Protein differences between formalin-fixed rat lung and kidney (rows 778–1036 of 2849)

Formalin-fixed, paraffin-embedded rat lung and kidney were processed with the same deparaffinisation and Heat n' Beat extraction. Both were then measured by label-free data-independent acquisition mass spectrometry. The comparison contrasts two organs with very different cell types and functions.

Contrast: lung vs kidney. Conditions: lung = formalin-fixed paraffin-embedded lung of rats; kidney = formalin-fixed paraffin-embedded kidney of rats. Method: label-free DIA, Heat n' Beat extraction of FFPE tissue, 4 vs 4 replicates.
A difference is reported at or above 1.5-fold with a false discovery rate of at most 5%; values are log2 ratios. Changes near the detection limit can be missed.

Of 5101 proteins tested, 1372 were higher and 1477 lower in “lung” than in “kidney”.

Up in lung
Hrg (Histidine-rich glycoprotein): +2.2, 4/4 agree, q=6e-08; Marcks (Myristoylated alanine-rich C-kinase substrate): +2.2, 4/4 agree, q=2e-08; Fgg (Fibrinogen gamma chain): +2.2, 4/4 agree, q=4e-10; Dhrs7: +2.1, 4/4 agree, q=1e-06; Tmsb10 (Thymosin beta-10): +2.1, 4/4 agree, q=3e-08; Atp8a1: +2.1, 4/4 agree, q=0.0005; Prelp (Prolargin): +2.1, 4/4 agree, q=1e-09; Gucy1a1 (Guanylate cyclase soluble subunit alpha-1): +2.1, 4/4 agree, q=4e-10; Zswim8 (Zinc finger, SWIM-type containing 8): +2.1, 4/4 agree, q=0.0004; RT1-DMa (RT1 class II, locus DMa): +2.1, 4/4 agree, q=8e-08; Itgb2 (Integrin beta): +2.1, 4/4 agree, q=1e-07; Kng1 (Kininogen-1): +2.1, 4/4 agree, q=5e-09.
S100a11 (Protein S100-A11): +2.1, 4/4 agree, q=3e-10; ENSRNOG00000066971 (Ig-like domain-containing protein): +2.1, 4/4 agree, q=2e-06; Fgl2 (Fibrinogen-like 2): +2.1, 4/4 agree, q=7e-09; Abca8a (ATP-binding cassette, subfamily A (ABC1), member 8a): +2.1, 4/4 agree, q=3e-07; Igh-1a (Ig gamma-2B chain C region): +2.1, 4/4 agree, q=9e-10; Cnp (2',3'-cyclic-nucleotide 3'-phosphodiesterase): +2.1, 4/4 agree, q=2e-06; Myh7 (Myosin-7): +2.1, 4/4 agree, q=7e-05; Tspan8: +2.1, 4/4 agree, q=3e-08; Mrtfb (Myocardin related transcription factor B): +2.1, 4/4 agree, q=1e-05; Gc: +2.1, 4/4 agree, q=2e-05; Tap2 (Antigen peptide transporter 2): +2.1, 4/4 agree, q=4e-08; Rrp9: +2.1, 3/3 agree, q=3e-05.
Eml1 (Echinoderm microtubule-associated protein-like 1): +2.1, 4/4 agree, q=4e-08; Fetub (Fetuin-B): +2.1, 4/4 agree, q=5e-11; Lims1 (LIM and senescent cell antigen-like-containing domain protein): +2.1, 4/4 agree, q=2e-09; Itih2 (Inter-alpha-trypsin inhibitor heavy chain 2): +2.1, 4/4 agree, q=3e-08; Tf (Signal recognition particle receptor subunit beta): +2.1, 4/4 agree, q=2e-09; C4 (Complement C4): +2.1, 4/4 agree, q=3e-10; Col6a2 (Collagen alpha-2(VI) chain): +2.1, 4/4 agree, q=2e-10; Pigr (Polymeric immunoglobulin receptor): +2.1, 4/4 agree, q=1e-05; Atp2a3 (Calcium-transporting ATPase): +2.1, 4/4 agree, q=2e-05; Col3a1 (Collagen alpha-1(III) chain): +2.1, 4/4 agree, q=2e-05; Tap1 (Antigen peptide transporter 1): +2.1, 4/4 agree, q=4e-07; Cd9 (CD9 antigen): +2.1, 4/4 agree, q=3e-06.
Igg-2a (Ig gamma-2A chain C region): +2.1, 4/4 agree, q=5e-10; Csrp1 (Cysteine and glycine-rich protein 1): +2.1, 4/4 agree, q=6e-10; Orm1 (Alpha-1-acid glycoprotein): +2.0, 4/4 agree, q=5e-07; Dnmt1 (DNA (cytosine-5)-methyltransferase 1): +2.0, 4/4 agree, q=3e-06; Gimap1: +2.0, 4/4 agree, q=5e-06; Npc1 (NPC intracellular cholesterol transporter 1): +2.0, 4/4 agree, q=8e-06; Myh10 (Myosin-10): +2.0, 4/4 agree, q=3e-11; Cfb (Complement factor B): +2.0, 4/4 agree, q=2e-09; Efemp1 (EGF-containing fibulin-like extracellular matrix protein 1): +2.0, 4/4 agree, q=0.0003; Lcp1: +2.0, 4/4 agree, q=3e-10; Apbb1ip (Amyloid beta A4 precursor protein-binding family B member 1-interacting protein): +2.0, 4/4 agree, q=0.0001; Tuba3a (Tubulin alpha-3 chain): +2.0, 4/4 agree, q=7e-06.
Arhgef10 (Rho guanine nucleotide exchange factor 10): +2.0, 4/4 agree, q=4e-05; Ptk7 (Inactive tyrosine-protein kinase 7): +2.0, 4/4 agree, q=2e-10; Krt8 (Keratin, type II cytoskeletal 8): +2.0, 4/4 agree, q=4e-09; Frem2 (FRAS1 related extracellular matrix 2): +2.0, 4/4 agree, q=0.0002; Crip1 (Cysteine-rich protein 1): +2.0, 4/4 agree, q=2e-05; Map1b (Microtubule-associated protein 1B): +2.0, 4/4 agree, q=3e-06; Mpo (Myeloperoxidase): +2.0, 4/4 agree, q=0.0002; Fads3 (Fatty acid desaturase 3): +2.0, 4/4 agree, q=1e-05; Serpinb10 (Serpin B10): +2.0, 4/4 agree, q=9e-07; Yod1 (Ubiquitin thioesterase OTU1): +2.0, 4/4 agree, q=0.0003; Apoc2 (Apolipoprotein C-II): +2.0, 4/4 agree, q=8e-07; Dlgap4 (Disks large-associated protein 4): +2.0, 4/4 agree, q=2e-07.
S100a10 (Protein S100-A10): +2.0, 4/4 agree, q=7e-08; Ift74 (Intraflagellar transport 74): +2.0, 4/4 agree, q=0.004; Upp1 (Uridine phosphorylase): +2.0, 4/4 agree, q=5e-10; Rgl2: +2.0, 4/4 agree, q=5e-05; Pon1 (Serum paraoxonase/arylesterase 1): +2.0, 4/4 agree, q=7e-08; Tacc1 (Transforming, acidic coiled-coil containing protein 1): +2.0, 4/4 agree, q=2e-05; F2 (Prothrombin): +2.0, 4/4 agree, q=9e-08; Akap4 (A-kinase anchoring protein 4): +2.0, 2/2 agree, q=0.02; Eps8l1 (Epidermal growth factor receptor kinase substrate 8-like protein 1): +2.0, 4/4 agree, q=3e-06; Nexn (Nexilin (F actin binding protein)): +2.0, 4/4 agree, q=2e-09; Dapk2 (non-specific serine/threonine protein kinase): +2.0, 4/4 agree, q=0.0004; Gucy1b1 (Guanylate cyclase soluble subunit beta-1): +2.0, 4/4 agree, q=7e-10.
Esam (Endothelial cell-selective adhesion molecule): +2.0, 4/4 agree, q=7e-09; Magi3 (Membrane-associated guanylate kinase, WW and PDZ domain-containing protein 3): +2.0, 4/4 agree, q=9e-05; Eogt (EGF domain-specific O-linked N-acetylglucosamine transferase): +2.0, 4/4 agree, q=0.0001; Vcl (Vinculin): +1.9, 4/4 agree, q=5e-11; Aldh1a3 (Retinaldehyde dehydrogenase 3): +1.9, 4/4 agree, q=5e-06; Asns (Asparagine synthetase [glutamine-hydrolyzing]): +1.9, 4/4 agree, q=7e-08; Casp1 (Caspase-1): +1.9, 4/4 agree, q=4e-06; Tjp2 (Tight junction protein 2): +1.9, 4/4 agree, q=2e-09; Elmo1 (Engulfment and cell motility 1): +1.9, 4/4 agree, q=3e-06; C2 (Complement C2): +1.9, 4/4 agree, q=1e-06; Il33 (Interleukin-33): +1.9, 4/4 agree, q=3e-06; Igfals (Insulin-like growth factor-binding protein complex acid labile subunit): +1.9, 4/4 agree, q=2e-07.
Mfge8 (Lactadherin): +1.9, 4/4 agree, q=6e-09; Kank3 (KN motif and ankyrin repeat domains 3): +1.9, 4/4 agree, q=4e-08; Col5a1 (Collagen type V alpha 1 chain): +1.9, 4/4 agree, q=5e-06; Tjp1 (Tight junction protein ZO-1): +1.9, 4/4 agree, q=2e-10; Abca3 (Phospholipid-transporting ATPase ABCA3): +1.9, 4/4 agree, q=2e-08; Map7d1 (MAP7 domain-containing protein 1): +1.9, 4/4 agree, q=7e-08; Tagln2 (Transgelin-2): +1.9, 4/4 agree, q=4e-10; Fkbp10 (peptidylprolyl isomerase): +1.9, 4/4 agree, q=1e-06; Ighm (Immunoglobulin heavy constant epsilon): +1.9, 4/4 agree, q=4e-10; Nqo1 (NAD(P)H dehydrogenase [quinone] 1): +1.9, 4/4 agree, q=2e-08; Was (WASP actin nucleation promoting factor): +1.9, 4/4 agree, q=1e-06; Lama4 (Laminin subunit alpha-4): +1.9, 4/4 agree, q=1e-09.
Pagr1 (PAXIP1-associated glutamate-rich protein 1): +1.9, 4/4 agree, q=0.001; Niban2 (Protein Niban 2): +1.9, 4/4 agree, q=7e-09; Q66H24 (Uncharacterized protein C9orf40 homolog): +1.9, 4/4 agree, q=0.006; Plxdc2 (Plexin domain containing 2): +1.9, 4/4 agree, q=3e-08; C3 (Complement C3): +1.9, 4/4 agree, q=1e-10; Septin6: +1.9, 4/4 agree, q=5e-07; Irgm (Immunity-related GTPase family M protein): +1.9, 4/4 agree, q=3e-06; Tpm2 (Tropomyosin beta chain): +1.9, 4/4 agree, q=7e-07; Lipe (Hormone-sensitive lipase): +1.9, 4/4 agree, q=8e-06; Itga5: +1.9, 4/4 agree, q=5e-08; Qsox1 (Sulfhydryl oxidase 1): +1.9, 2/2 agree, q=0.007.

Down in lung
Atp5f1a (ATP synthase F(1) complex subunit alpha, mitochondrial): -3.1, 4/4 agree, q=1e-11; Aco2 (Aconitate hydratase, mitochondrial): -3.0, 4/4 agree, q=1e-11; Ppcs (Phosphopantothenate--cysteine ligase): -3.0, 4/4 agree, q=4e-06; Ndufa3 (NADH dehydrogenase [ubiquinone] 1 alpha subcomplex subunit 3): -3.0, 4/4 agree, q=4e-10; Ndufb1 (NADH dehydrogenase [ubiquinone] 1 beta subcomplex subunit 1): -3.0, 4/4 agree, q=3e-07; Cisd1 (CDGSH iron-sulfur domain-containing protein 1): -3.0, 4/4 agree, q=1e-10; Atp6v1b2 (V-type proton ATPase subunit B, brain isoform): -3.0, 4/4 agree, q=1e-11; Mrps15 (Small ribosomal subunit protein uS15m): -3.0, 3/3 agree, q=2e-06; Slc25a5 (ADP/ATP translocase 2): -3.0, 4/4 agree, q=3e-11; Txnrd2 (Thioredoxin reductase 2, mitochondrial): -3.0, 4/4 agree, q=6e-09; Atp5po (ATP synthase peripheral stalk subunit OSCP, mitochondrial): -3.0, 4/4 agree, q=1e-10; Uqcrc2 (Cytochrome b-c1 complex subunit 2, mitochondrial): -3.0, 4/4 agree, q=5e-12; Ndufa9 (NADH dehydrogenase [ubiquinone] 1 alpha subcomplex subunit 9, mitochondrial): -3.0, 4/4 agree, q=3e-09; Iba57 (Iron-sulfur cluster assembly factor IBA57, mitochondrial): -3.0, 4/4 agree, q=8e-06; Pcca (Propionyl-CoA carboxylase alpha chain, mitochondrial): -3.0, 4/4 agree, q=5e-12; Gpd1 (Glycerol-3-phosphate dehydrogenase [NAD(+)], cytoplasmic): -3.0, 4/4 agree, q=5e-11; Acot8 (Acyl-coenzyme A thioesterase 8): -3.0, 4/4 agree, q=2e-09; Asl (Argininosuccinate lyase): -3.0, 4/4 agree, q=8e-11; Etfb (Electron transfer flavoprotein subunit beta): -3.0, 4/4 agree, q=4e-11; Ca5b (Carbonic anhydrase 5B, mitochondrial): -3.0, 4/4 agree, q=7e-10; Ndufb3 (NADH dehydrogenase [ubiquinone] 1 beta subcomplex subunit 3): -3.0, 4/4 agree, q=4e-09; Dlst (Dihydrolipoyllysine-residue succinyltransferase component of 2-oxoglutarate dehydrogenase complex, mitochondrial): -3.0, 4/4 agree, q=8e-12; Cox7a2 (Cytochrome c oxidase subunit 7A2, mitochondrial): -3.0, 4/4 agree, q=1e-10; Plekha7 (Pleckstrin homology domain containing A7): -3.0, 4/4 agree, q=2e-06; Atp5f1d (ATP synthase F(1) complex subunit delta, mitochondrial): -3.0, 4/4 agree, q=8e-11.
Sucla2 (Succinate--CoA ligase [ADP-forming] subunit beta, mitochondrial): -2.9, 4/4 agree, q=8e-12; Cox4i1 (Cytochrome c oxidase subunit 4 isoform 1, mitochondrial): -2.9, 4/4 agree, q=9e-12; Acaa2 (Acetyl-CoA acyltransferase 2): -2.9, 4/4 agree, q=3e-11; Ndufs5 (NADH dehydrogenase [ubiquinone] iron-sulfur protein 5): -2.9, 2/2 agree, q=7e-05; Tst (Thiosulfate sulfurtransferase): -2.9, 4/4 agree, q=8e-12; Ndufs7: -2.9, 4/4 agree, q=5e-10; Clybl (Citramalyl-CoA lyase, mitochondrial): -2.9, 4/4 agree, q=4e-06; Nfs1 (Cysteine desulfurase): -2.9, 4/4 agree, q=4e-11; Glud1 (Glutamate dehydrogenase 1, mitochondrial): -2.9, 4/4 agree, q=6e-12; Eno3 (Beta-enolase): -2.9, 4/4 agree, q=9e-08; Ces2g (Carboxylic ester hydrolase): -2.9, 4/4 agree, q=3e-08; Cox6c2 (Cytochrome c oxidase subunit 6C-2): -2.9, 4/4 agree, q=2e-11; Ndufs2 (NADH dehydrogenase [ubiquinone] iron-sulfur protein 2, mitochondrial): -2.9, 4/4 agree, q=6e-11; Ndufb5 (NADH dehydrogenase [ubiquinone] 1 beta subcomplex subunit 5, mitochondrial): -2.9, 4/4 agree, q=3e-11; Gstz1 (Maleylacetoacetate isomerase): -2.9, 4/4 agree, q=5e-11; Hsd17b10 (3-hydroxyacyl-CoA dehydrogenase type-2): -2.9, 4/4 agree, q=3e-10; Acadsb (Short/branched chain specific acyl-CoA dehydrogenase, mitochondrial): -2.9, 4/4 agree, q=7e-09; Coq3 (Ubiquinone biosynthesis O-methyltransferase, mitochondrial): -2.9, 4/4 agree, q=4e-08; Hspa9 (Stress-70 protein, mitochondrial): -2.9, 4/4 agree, q=6e-12; Apoo (MICOS complex subunit): -2.9, 4/4 agree, q=5e-10; Pdha1 (Pyruvate dehydrogenase E1 component subunit alpha): -2.9, 4/4 agree, q=2e-11; Atp5pb (ATP synthase peripheral stalk subunit b, mitochondrial): -2.9, 4/4 agree, q=1e-11; Sdhb (Succinate dehydrogenase [ubiquinone] iron-sulfur subunit, mitochondrial): -2.9, 4/4 agree, q=1e-10; Pdhb (Pyruvate dehydrogenase E1 component subunit beta, mitochondrial): -2.9, 4/4 agree, q=2e-10; Gfm1 (Elongation factor G, mitochondrial): -2.9, 4/4 agree, q=4e-09.
Ppa2: -2.9, 4/4 agree, q=3e-11; D2hgdh (D-2-hydroxyglutarate dehydrogenase, mitochondrial): -2.9, 4/4 agree, q=2e-09; Ndufb10 (NADH dehydrogenase [ubiquinone] 1 beta subcomplex subunit 10): -2.9, 4/4 agree, q=3e-10; Atp5pd (ATP synthase peripheral stalk subunit d, mitochondrial): -2.8, 4/4 agree, q=1e-11; Acot2 (Acyl-coenzyme A thioesterase 2, mitochondrial): -2.8, 4/4 agree, q=3e-09; Cyp2c23 (Cytochrome P450 2C23): -2.8, 3/3 agree, q=0.03; Etfa (Electron transfer flavoprotein subunit alpha, mitochondrial): -2.8, 4/4 agree, q=1e-11; Bsg (Basigin): -2.8, 4/4 agree, q=3e-09; Gykl1 (glycerol kinase): -2.8, 3/3 agree, q=3e-09; Vars2 (Valine--tRNA ligase, mitochondrial): -2.8, 4/4 agree, q=1e-05; Ctsl (Procathepsin L): -2.8, 4/4 agree, q=3e-08; Coq9 (Ubiquinone biosynthesis protein COQ9, mitochondrial): -2.8, 4/4 agree, q=1e-10; Cbr4 (3-oxoacyl-[acyl-carrier-protein] reductase): -2.8, 2/2 agree, q=1e-07; Ndufa4: -2.8, 4/4 agree, q=1e-10; Scly (Selenocysteine lyase): -2.8, 4/4 agree, q=9e-10; Gk2: -2.8, 4/4 agree, q=1e-10; Nnt: -2.8, 4/4 agree, q=1e-11; Nit1 (Deaminated glutathione amidase): -2.8, 4/4 agree, q=1e-11; Qdpr (Dihydropteridine reductase): -2.8, 4/4 agree, q=2e-11; Iah1 (Isoamyl acetate-hydrolyzing esterase 1 homolog): -2.8, 4/4 agree, q=1e-10; Shpk: -2.8, 4/4 agree, q=3e-09; Suclg1 (Succinate--CoA ligase [ADP/GDP-forming] subunit alpha, mitochondrial): -2.8, 4/4 agree, q=1e-11; Pdxk (Pyridoxal kinase): -2.8, 4/4 agree, q=8e-12; Acads (Short-chain specific acyl-CoA dehydrogenase, mitochondrial): -2.8, 4/4 agree, q=1e-10; Klhdc7a (Kelch domain containing 7A): -2.8, 2/2 agree, q=1e-08.
Atp6v1e1 (V-type proton ATPase subunit E 1): -2.8, 4/4 agree, q=1e-10; Oxnad1 (Oxidoreductase NAD-binding domain-containing protein 1): -2.8, 4/4 agree, q=7e-07; Slc5a1 (Sodium/glucose cotransporter 1): -2.8, 2/2 agree, q=8e-07; Ddhd1: -2.8, 4/4 agree, q=0.02; Uqcr10 (Complex III subunit 9): -2.8, 4/4 agree, q=5e-07; Ptgr3 (15-oxoprostaglandin 13-reductase): -2.8, 4/4 agree, q=9e-08; Uqcrfs1 (Cytochrome b-c1 complex subunit Rieske, mitochondrial): -2.8, 4/4 agree, q=9e-11; Ndufa10 (NADH dehydrogenase [ubiquinone] 1 alpha subcomplex subunit 10, mitochondrial): -2.7, 4/4 agree, q=4e-11; Glod5 (Glyoxalase domain containing 5): -2.7, 4/4 agree, q=2e-09; Sephs2: -2.7, 4/4 agree, q=1e-09; Timm22 (Mitochondrial import inner membrane translocase subunit Tim22): -2.7, 3/3 agree, q=3e-07; Acot13 (Acyl-CoA thioesterase 13): -2.7, 4/4 agree, q=2e-08; Got2 (Aspartate aminotransferase, mitochondrial): -2.7, 4/4 agree, q=6e-11; Tufm (Elongation factor Tu, mitochondrial): -2.7, 4/4 agree, q=1e-11; Mrps11: -2.7, 4/4 agree, q=4e-08; Ndufab1 (Acyl carrier protein): -2.7, 4/4 agree, q=4e-10; Decr1 (2,4-dienoyl-CoA reductase [(3E)-enoyl-CoA-producing], mitochondrial): -2.7, 4/4 agree, q=5e-10; Mrps26 (Small ribosomal subunit protein mS26): -2.7, 3/3 agree, q=1e-07; Eno1 (Alpha-enolase): -2.7, 4/4 agree, q=5e-11; Cycs (Cytochrome c, somatic): -2.7, 4/4 agree, q=6e-11; Atp5mk (ATP synthase F(0) complex subunit k, mitochondrial): -2.7, 4/4 agree, q=9e-09; Timm10 (Mitochondrial import inner membrane translocase subunit Tim10): -2.7, 4/4 agree, q=7e-06; Hdac6 (Protein deacetylase HDAC6): -2.7, 4/4 agree, q=9e-10; Tars2 (Threonine--tRNA ligase, mitochondrial): -2.7, 4/4 agree, q=6e-07; Endog: -2.7, 4/4 agree, q=2e-06.
Basp1 (Brain abundant, membrane attached signal protein 1): -2.7, 4/4 agree, q=5e-09; Ndufs6 (NADH dehydrogenase [ubiquinone] iron-sulfur protein 6, mitochondrial): -2.7, 4/4 agree, q=2e-09; Fam151a (Protein FAM151A): -2.7, 4/4 agree, q=2e-07; Acaa1a (3-ketoacyl-CoA thiolase A, peroxisomal): -2.7, 4/4 agree, q=3e-11; Hsd17b8 ((3R)-3-hydroxyacyl-CoA dehydrogenase): -2.7, 4/4 agree, q=5e-08; Lactb (Serine beta-lactamase-like protein LACTB, mitochondrial): -2.7, 4/4 agree, q=3e-08; Mdh1 (Malate dehydrogenase, cytoplasmic): -2.7, 4/4 agree, q=2e-11; Idh2 (Isocitrate dehydrogenase [NADP], mitochondrial): -2.7, 4/4 agree, q=9e-10.

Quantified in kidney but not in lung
Mtfp1: 4/4 replicates; Slc5a9: 4/4 replicates; Foxred1 (FAD-dependent oxidoreductase domain-containing protein 1): 4/4 replicates; Hnf1b (Hepatocyte nuclear factor 1-beta): 4/4 replicates; Rap1gap (Rap1 GTPase-activating protein): 4/4 replicates; Fam210a (Protein FAM210A): 4/4 replicates; Ptges2 (Prostaglandin E synthase 2): 4/4 replicates; Ust5r (Integral membrane transport protein UST5r): 4/4 replicates; Coq10a (Coenzyme Q-binding protein COQ10 homolog B, mitochondrial): 4/4 replicates; Smim26 (Small integral membrane protein 26): 4/4 replicates; Baiap2l2 (BAR/IMD domain-containing adapter protein 2-like 2): 4/4 replicates; Abca2 (ATP-binding cassette sub-family A member 2): 4/4 replicates; Galnt3 (Polypeptide N-acetylgalactosaminyltransferase): 4/4 replicates; Bspry (B box and SPRY domain-containing protein): 4/4 replicates.
Pex11g (Peroxisomal biogenesis factor 11 gamma): 4/4 replicates; Daam2 (Dishevelled associated activator of morphogenesis 2): 4/4 replicates; Plekhg3 (Pleckstrin homology and RhoGEF domain containing G3): 4/4 replicates; Reg3g (Regenerating islet-derived protein 3-gamma): 4/4 replicates; Clrn3 (Clarin-3): 4/4 replicates; Slc25a30 (Kidney mitochondrial carrier protein 1): 4/4 replicates; Slc25a35: 4/4 replicates; Sult2b1 (Sulfotransferase 2B1): 4/4 replicates; Tdrd3 (Tudor domain-containing protein 3): 4/4 replicates; Letmd1 (LETM1 domain containing 1): 4/4 replicates; Mup4-ps5 (Lipocalin/cytosolic fatty-acid binding domain-containing protein): 4/4 replicates; Ecsit (Evolutionarily conserved signaling intermediate in Toll pathway, mitochondrial): 4/4 replicates; Miga2 (Mitoguardin 2): 4/4 replicates; Ropn1l (Ropporin-1-like protein): 4/4 replicates.
Spint2 (Kunitz-type protease inhibitor 2): 4/4 replicates; Slc11a2 (Solute carrier family 11 member 2): 4/4 replicates; Cdk18 (Cyclin-dependent kinase 18): 4/4 replicates; Pex16 (Peroxisomal membrane protein PEX16): 4/4 replicates; Slc7a7 (Y+L amino acid transporter 1): 4/4 replicates; Ogdhl (2-oxoglutarate dehydrogenase-like, mitochondrial): 4/4 replicates; Ces2h (Carboxylic ester hydrolase): 4/4 replicates; Bbs2 (BBSome complex member BBS2): 4/4 replicates; Cd82 (CD82 antigen): 4/4 replicates; Cyp4f1 (Cytochrome P450 4F1): 4/4 replicates; Arhgap26 (Rho GTPase-activating protein 26): 4/4 replicates; Reg3b (Regenerating islet-derived protein 3-beta): 4/4 replicates; Celsr2 (Cadherin EGF LAG seven-pass G-type receptor 2): 4/4 replicates; Glb1l2 (Beta-galactosidase): 4/4 replicates.
Mt-nd4 (NADH-ubiquinone oxidoreductase chain 4): 4/4 replicates; Sdhaf2 (Succinate dehydrogenase assembly factor 2, mitochondrial): 4/4 replicates.